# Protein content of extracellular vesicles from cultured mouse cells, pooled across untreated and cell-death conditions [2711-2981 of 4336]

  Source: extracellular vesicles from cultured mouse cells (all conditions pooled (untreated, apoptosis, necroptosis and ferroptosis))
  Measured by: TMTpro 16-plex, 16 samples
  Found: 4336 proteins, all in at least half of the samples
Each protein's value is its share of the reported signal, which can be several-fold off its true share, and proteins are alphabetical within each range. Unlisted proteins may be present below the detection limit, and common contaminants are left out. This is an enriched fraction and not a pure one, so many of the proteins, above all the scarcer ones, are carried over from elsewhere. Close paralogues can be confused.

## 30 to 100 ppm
Gene,Protein name
3830403N18Rik,X-linked lymphocyte-regulated protein PM1
Aasdhppt,L-aminoadipate-semialdehyde dehydrogenase-phosphopantetheinyl transferase
Aatf,Protein AATF
Abhd14b,Putative protein-lysine deacylase ABHD14B
Abraxas2,BRISC complex subunit Abraxas 2
Acat1,"Acetyl-CoA acetyltransferase, mitochondrial"
Acot13,Acyl-coenzyme A thioesterase 13
Acp1,Low molecular weight phosphotyrosine protein phosphatase
Acyp1,Acylphosphatase-1
Acyp2,Acylphosphatase-2
Adi1,Acireductone dioxygenase
Adipor1,Adiponectin receptor protein 1
Adk,Adenosine kinase
Aifm1,"Apoptosis-inducing factor 1, mitochondrial"
Akt1,RAC-alpha serine/threonine-protein kinase
Apex1,DNA repair nuclease/redox regulator APEX1
Apmap,Adipocyte plasma membrane-associated protein
Arap1,"Arf-GAP with Rho-GAP domain, ANK repeat and PH domain-containing protein 1"
Arfgap2,ADP-ribosylation factor GTPase-activating protein 2
Arfgef1,Brefeldin A-inhibited guanine nucleotide-exchange protein 1
Arhgap17,Rho GTPase-activating protein 17
Arhgef6,Rho guanine nucleotide exchange factor 6
Arl6ip5,PRA1 family protein 3
Asap2,"Arf-GAP with SH3 domain, ANK repeat and PH domain-containing protein 2"
Atl2,Atlastin-2
Atp11a,Phospholipid-transporting ATPase IH
Atp5mk,"ATP synthase F(0) complex subunit k, mitochondrial"
Atp5pb,"ATP synthase peripheral stalk subunit b, mitochondrial"
Atp6ap2,Renin receptor
Atraid,All-trans retinoic acid-induced differentiation factor
Aurkb,Aurora kinase B
B3gnt3,"N-acetyllactosaminide beta-1,3-N-acetylglucosaminyltransferase 3"
B4galt1,"Beta-1,4-galactosyltransferase 1"
Bcap29,B-cell receptor-associated protein 29
Bclaf1,Bcl-2-associated transcription factor 1
Bicd2,Protein bicaudal D homolog 2
Blvra,Biliverdin reductase A
Bnip2,BCL2/adenovirus E1B 19 kDa protein-interacting protein 2
Brd7,Bromodomain-containing protein 7
Casp12,Caspase-12
Casp9,Caspase-9
Cast,Calpastatin
Ccn1,CCN family member 1
Ccna2,Cyclin-A2
Ccnb2,G2/mitotic-specific cyclin-B2
Ccnl1,Cyclin-L1
Cdk2ap1/Cdk2ap2,Cyclin-dependent kinase 2-associated protein 1
Cenpf,Centromere protein F
Cert1,Ceramide transfer protein
Cfap20,Cilia- and flagella-associated protein 20
Chm,Rab proteins geranylgeranyltransferase component A 1
Clcn3,H(+)/Cl(-) exchange transporter 3
Clcn4,H(+)/Cl(-) exchange transporter 4
Clpb,Mitochondrial disaggregase
Cnot10,CCR4-NOT transcription complex subunit 10
Cnot3,CCR4-NOT transcription complex subunit 3
Cnot7,CCR4-NOT transcription complex subunit 7
Commd4,COMM domain-containing protein 4
Cops3,COP9 signalosome complex subunit 3
Cops7a,COP9 signalosome complex subunit 7a
Cpb2,Carboxypeptidase B2
Crabp2,Cellular retinoic acid-binding protein 2
Ctps2,CTP synthase 2
Ctsl,Procathepsin L
Dag1,Dystroglycan 1
Dapk3,Death-associated protein kinase 3
Ddhd2,Triacylglycerol hydrolase DDHD2
Ddx55,ATP-dependent RNA helicase DDX55
Dennd10,DENN domain-containing protein 10
Denr,Density-regulated protein
Dhx32,Putative pre-mRNA-splicing factor ATP-dependent RNA helicase DHX32
Dhx35,Probable ATP-dependent RNA helicase DHX35
Dmap1,DNA methyltransferase 1-associated protein 1
Dna2,DNA replication ATP-dependent helicase/nuclease DNA2
Dnajc9,DnaJ homolog subfamily C member 9
Dock4,Dedicator of cytokinesis protein 4
Dync1li2,Cytoplasmic dynein 1 light intermediate chain 2
Dync2li1,Cytoplasmic dynein 2 light intermediate chain 1
Ect2,Protein ECT2
Eif1ad7,Eukaryotic translation initiation factor 4C
Eri3,ERI1 exoribonuclease 3
Exosc5,Exosome complex component RRP46
Exosc8,Exosome complex component RRP43
Faf1,FAS-associated factor 1
Fam3a,Protein FAM3A
Fundc2,FUN14 domain-containing protein 2
Garre1,Granule associated Rac and RHOG effector 1
Gcc2,GRIP and coiled-coil domain-containing protein 2
Ginm1,Glycoprotein integral membrane protein 1
Git1,ARF GTPase-activating protein GIT1
Gmppa,Mannose-1-phosphate guanylyltransferase regulatory subunit alpha
Gna12,Guanine nucleotide-binding protein subunit alpha-12
Gng2,Guanine nucleotide-binding protein G(I)/G(S)/G(O) subunit gamma-2
Golm1,Golgi membrane protein 1
Gsdme,Gasdermin-E
Gtf2b,Transcription initiation factor IIB
Gtf3c1,General transcription factor 3C polypeptide 1
Haus4,HAUS augmin-like complex subunit 4
Haus6,"HAUS augmin-like complex, subunit 6"
Hbs1l,HBS1-like protein
Hexim1,Protein HEXIM1
Hid1,Protein HID1
Hip1r,Huntingtin-interacting protein 1-related protein
Hmga2,High mobility group protein HMGI-C
Hspa4l,Heat shock 70 kDa protein 4L
Iah1,Isoamyl acetate-hydrolyzing esterase 1 homolog
Ibtk,Inhibitor of Bruton tyrosine kinase
Impa1,Inositol monophosphatase 1
Inppl1,"Phosphatidylinositol 3,4,5-trisphosphate 5-phosphatase 2"
Ints10,Integrator complex subunit 10
Ints2,Integrator complex subunit 2
Ints4,Integrator complex subunit 4
Ints6,Integrator complex subunit 6
Ipo13,Importin-13
Irf2bpl,Probable E3 ubiquitin-protein ligase IRF2BPL
Irgm1,Immunity-related GTPase family M protein 1
Kif20b,Kinesin-like protein KIF20B
Kifbp,KIF-binding protein
Las1l,Ribosomal biogenesis protein LAS1L
Lbr,Delta(14)-sterol reductase LBR
Lcmt1,Leucine carboxyl methyltransferase 1
Lhfpl6,LHFPL tetraspan subfamily member 6 protein
Loxl4,Lysyl oxidase homolog 4
Lpar1,Lysophosphatidic acid receptor 1
Lrch1,Leucine-rich repeat and calponin homology domain-containing protein 1
Lrp10,Low-density lipoprotein receptor-related protein 10
Lrrc41,Leucine-rich repeat-containing protein 41
Lrrc8c,Volume-regulated anion channel subunit LRRC8C
Lrrk1,Leucine-rich repeat serine/threonine-protein kinase 1
Ltbp1,Latent-transforming growth factor beta-binding protein 1
Map3k2,Mitogen-activated protein kinase kinase kinase 2
Mapk8,Mitogen-activated protein kinase 8
Mcam,Cell surface glycoprotein MUC18
Meaf6,Chromatin modification-related protein MEAF6
Med1,Mediator of RNA polymerase II transcription subunit 1
Mfap3,Microfibril-associated glycoprotein 3
Mia2,Melanoma inhibitory activity protein 2
Micu1,"Calcium uptake protein 1, mitochondrial"
Mlec,Malectin
Mta3,Metastasis-associated protein MTA3
Mtmr2,"Phosphatidylinositol-3,5-bisphosphate 3-phosphatase MTMR2"
Mvd,Diphosphomevalonate decarboxylase
Naa30,N-alpha-acetyltransferase 30
Nae1,NEDD8-activating enzyme E1 regulatory subunit
Nap1l4,Nucleosome assembly protein 1-like 4
Ncapg2,Condensin-2 complex subunit G2
Ncbp2,Nuclear cap-binding protein subunit 2
Ndufs1,"NADH-ubiquinone oxidoreductase 75 kDa subunit, mitochondrial"
Necap2,Adaptin ear-binding coat-associated protein 2
Nf1,Neurofibromin
Nol6,Nucleolar protein 6
Nphp1,Nephrocystin-1
Numb,Protein numb homolog
Nup88,Nuclear pore complex protein Nup88
Nup98,Nuclear pore complex protein Nup98-Nup96
Nwd2/Evpl,NACHT and WD repeat domain-containing protein 2
Opa1,"Dynamin-like GTPase OPA1, mitochondrial"
Parp3,Protein mono-ADP-ribosyltransferase PARP3
Pcdhgc3,Protocadherin gamma-C3
Pcyt1a/Pcyt1b,Choline-phosphate cytidylyltransferase A
Pdap1,28 kDa heat- and acid-stable phosphoprotein
Pfdn5,Prefoldin subunit 5
Pgm3,Phosphoacetylglucosamine mutase
Pgpep1,Pyroglutamyl-peptidase 1
Phax,Phosphorylated adapter RNA export protein
Pik3r2,Phosphatidylinositol 3-kinase regulatory subunit beta
Pld2,Phospholipase D2
Plod3,Multifunctional procollagen lysine hydroxylase and glycosyltransferase LH3
Pltp,Phospholipid transfer protein
Pnn,Pinin
Polr1d,DNA-directed RNA polymerases I and III subunit RPAC2
Polr1e,DNA-directed RNA polymerase I subunit RPA49
Polr2c,DNA-directed RNA polymerase II subunit RPB3
Ppif,"Peptidyl-prolyl cis-trans isomerase F, mitochondrial"
Ppme1,Protein phosphatase methylesterase 1
Ppp1r10,Serine/threonine-protein phosphatase 1 regulatory subunit 10
Ppp1r13l,RelA-associated inhibitor
Ppp2cb,Serine/threonine-protein phosphatase 2A catalytic subunit beta isoform
Ppp2r2d,Serine/threonine-protein phosphatase 2A 55 kDa regulatory subunit B delta isoform
Ppp3cb,Serine/threonine-protein phosphatase 2B catalytic subunit beta isoform
Praf2,PRA1 family protein 2
Prc1,Protein regulator of cytokinesis 1
Prkdc,DNA-dependent protein kinase catalytic subunit
Pxk,PX domain-containing protein kinase-like protein
Q91WE4,UPF0729 protein C18orf32 homolog
Q9D937,Uncharacterized protein C11orf98 homolog
Rab33b,Ras-related protein Rab-33B
Ranbp3,Ran-binding protein 3
Rap2a,Ras-related protein Rap-2a
Rbm12,RNA-binding protein 12
Rbm4b/Rbm4,RNA-binding protein 4B
Rbx1,E3 ubiquitin-protein ligase RBX1
Rexo2,"Oligoribonuclease, mitochondrial"
Rfk,Riboflavin kinase
Riok3,Serine/threonine-protein kinase RIO3
Rpp30,Ribonuclease P protein subunit p30
Rptor,Regulatory-associated protein of mTOR
Rrp1,Ribosomal RNA processing protein 1 homolog A
Rrp15,RRP15-like protein
Rtf2,Replication termination factor 2
Rwdd4,RWD domain-containing protein 4
Samd4a,Protein Smaug homolog 1
Sbf2,Myotubularin-related protein 13
Scamp5,Secretory carrier-associated membrane protein 5
Sdad1,Protein SDA1 homolog
Sdha,"Succinate dehydrogenase [ubiquinone] flavoprotein subunit, mitochondrial"
Sdsl,Serine dehydratase-like
Sema5a,Semaphorin-5A
Serpinb9,Leukocyte elastase inhibitor
Sf3a2,Splicing factor 3A subunit 2
Sh3bgrl3,SH3 domain-binding glutamic acid-rich-like protein 3
Sin3a,Paired amphipathic helix protein Sin3a
Slc31a1,High affinity copper uptake protein 1
Slc5a6,Sodium-dependent multivitamin transporter
Smc5,Structural maintenance of chromosomes protein 5
Smurf1,E3 ubiquitin-protein ligase SMURF1
Snrnp27,U4/U6.U5 small nuclear ribonucleoprotein 27 kDa protein
Snrpd1,Small nuclear ribonucleoprotein Sm D1
Sphk1,Sphingosine kinase 1
Spryd7,SPRY domain-containing protein 7
Strn,Striatin
Strn3,Striatin-3
Surf4,Surfeit locus protein 4
Syt13,Synaptotagmin-13
Tacc1,Transforming acidic coiled-coil-containing protein 1
Tcea1,Transcription elongation factor A protein 1
Tgfb1,Transforming growth factor beta-1 proprotein
Thbs2,Thrombospondin-2
Timp2,Metalloproteinase inhibitor 2
Tma16,Translation machinery-associated protein 16
Tmem165,Putative divalent cation/proton antiporter TMEM165
Tmem168,Transmembrane protein 168
Tmem222,Transmembrane protein 222
Tmem263,Transmembrane protein 263
Tmem37,Voltage-dependent calcium channel gamma-like subunit
Tmem62,Transmembrane protein 62
Tnni2,"Troponin I, fast skeletal muscle"
Tpx2,Targeting protein for Xklp2
Traf7,E3 ubiquitin-protein ligase TRAF7
Trappc1,Trafficking protein particle complex subunit 1
Trappc6b,Trafficking protein particle complex subunit 6B
Trip10,Cdc42-interacting protein 4
Trip6,Thyroid receptor-interacting protein 6
Ttc27,Tetratricopeptide repeat protein 27
Ttc39b,Tetratricopeptide repeat protein 39B
Tut4,Terminal uridylyltransferase 4
Uba3,NEDD8-activating enzyme E1 catalytic subunit
Ubap1,Ubiquitin-associated protein 1
Ube2c,Ubiquitin-conjugating enzyme E2 C
Ube2v2,Ubiquitin-conjugating enzyme E2 variant 2
Ufd1,Ubiquitin recognition factor in ER-associated degradation protein 1
Uqcrc2,"Cytochrome b-c1 complex subunit 2, mitochondrial"
Utp15,U3 small nucleolar RNA-associated protein 15 homolog
Utp25,U3 small nucleolar RNA-associated protein 25 homolog
Utp4,U3 small nucleolar RNA-associated protein 4 homolog
Vamp2,Vesicle-associated membrane protein 2
Vamp5,Vesicle-associated membrane protein 5
Vasn,Vasorin
Vps13a,Intermembrane lipid transfer protein VPS13A
Washc1,WASH complex subunit 1
Wdhd1,WD repeat and HMG-box DNA-binding protein 1
Wdr46,WD repeat-containing protein 46
Yipf4,Protein YIPF4
Zc2hc1a,Zinc finger C2HC domain-containing protein 1A
Zc3h4,Zinc finger CCCH domain-containing protein 4
Zdhhc17,Palmitoyltransferase ZDHHC17
Zfyve21,Zinc finger FYVE domain-containing protein 21
Znfx1,NFX1-type zinc finger-containing protein 1
Zwilch,Protein zwilch homolog
Zwint,Outer kinetochore KNL1 complex subunit ZWINT
Zyg11b,Protein zyg-11 homolog B